# Zinc finger ZZ-type and EF-hand domain containing 1 (Zzef1) in Rattus norvegicus [D3ZG78]

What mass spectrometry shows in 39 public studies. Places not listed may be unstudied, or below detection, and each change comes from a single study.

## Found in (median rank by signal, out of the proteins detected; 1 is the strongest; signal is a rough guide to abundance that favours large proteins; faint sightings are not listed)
* intestinal fluid  rank 240 of 480 (1 study)
* neurointermediate lobe of pituitary  rank 1000 of 7400 (2 studies, 660 to 1400)
* heart  rank 1800 of 6400 (3 studies, 120 to 1800)
* brain  rank 1800 of 6100 (2 studies, 560 to 3000)
* frontal cortex  rank 1800 of 5800 (2 studies, 840 to 2700)
* hippocampus  rank 1800 of 5000 (6 studies, 1100 to 3400)
* cardiomyocytes  rank 1800 of 4200 (2 studies, 1700 to 1800)
* cardiac fibroblasts  rank 1500 of 2800 (1 study)
* PC12 cells  rank 1900 of 3900 (1 study)
* kidney  rank 2800 of 7600 (2 studies, 1500 to 4100)
* spinal cord  rank 2700 of 6700 (2 studies, 2100 to 3400)
* prostate  rank 2400 of 3900 (1 study)
* INS-1E cells  rank 3900 of 10000 (1 study)
* medial amygdala  rank 2600 of 4500 (1 study)
* right atrium  rank 3000 of 5700 (1 study)
* liver  rank 2600 of 4100 (4 studies, 2300 to 3600)
* left atrium  rank 3100 of 5600 (1 study)
* nucleus accumbens  rank 3200 of 5900 (2 studies, 1800 to 4600)
* left ventricle  rank 3200 of 5400 (1 study)
* medial prefrontal cortex  rank 3000 of 4500 (1 study)
* cortical neurons  rank 3100 of 4700 (1 study)
* INS-1 cells  rank 3300 of 5000 (1 study)
* NR8383 cells  rank 3600 of 6000 (1 study)
* trigeminal ganglion  rank 3300 of 4800 (1 study)
* primitive heart tube  rank 4100 of 7100 (1 study)
* right ventricle  rank 3600 of 5300 (1 study)
* cultured neuronal cells  rank 4200 of 6300 (1 study)

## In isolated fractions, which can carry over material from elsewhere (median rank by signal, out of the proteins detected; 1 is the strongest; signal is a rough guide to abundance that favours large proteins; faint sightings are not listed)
* brain, synaptic vesicles  rank 530 of 3200 (1 study)
* L6 myoblasts, membranes  rank 750 of 6200 (1 study)
* frontal cortex, synaptosomes  rank 1000 of 6700 (1 study)
* INS-1E cells, cytoplasm  rank 1800 of 6800 (1 study)

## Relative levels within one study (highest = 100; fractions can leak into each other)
* fractions of INS-1E cells: cytoplasm 100, whole 34, nucleus 9, membranes 5

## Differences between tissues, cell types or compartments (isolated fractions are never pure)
* Rattus norvegicus INS-1E cells | cytoplasm vs total lysate | 2.2x higher (n=3)
* Rattus norvegicus INS-1E cells | membrane fraction vs total lysate | 8x lower (n=3)
* Rattus norvegicus INS-1E cells | nucleus vs total lysate | 3.9x lower (n=3)
* heart tissue of rats | right atrium vs right ventricle | 1.8x higher (n=3)

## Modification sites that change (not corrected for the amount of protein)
* S1464 phosphorylation (D3ZG78): kidney of Wistar rats | cyclosporine A (3 days) vs saline vehicle | 1.4x higher (n=4)
* S1464 phosphorylation (D3ZG78): differentiated rat L6 myotubes | hyperosmotic stress vs untreated | 3.6x higher (n=3)